## gins4 (DNA replication complex GINS protein SLD5), Danio rerio [A0A2R8Q9M1]

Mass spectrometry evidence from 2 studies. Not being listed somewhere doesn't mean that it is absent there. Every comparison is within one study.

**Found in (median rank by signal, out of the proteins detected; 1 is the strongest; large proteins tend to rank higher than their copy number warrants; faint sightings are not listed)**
- embryo [no. 1400 of 3800 (1 study)]
- PAC2 cells [no. 3100 of 6400 (1 study)]

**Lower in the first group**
- zebrafish PAC2 embryonic cell line cultured cells | day 28 (late stationary phase) vs day 4 (early exponential phase) | 4.4× (n=3)
- zebrafish PAC2 embryonic cell line cultured cells | day 18 (early stationary phase) vs day 7 (mid-exponential phase) | 3.7× (n=3)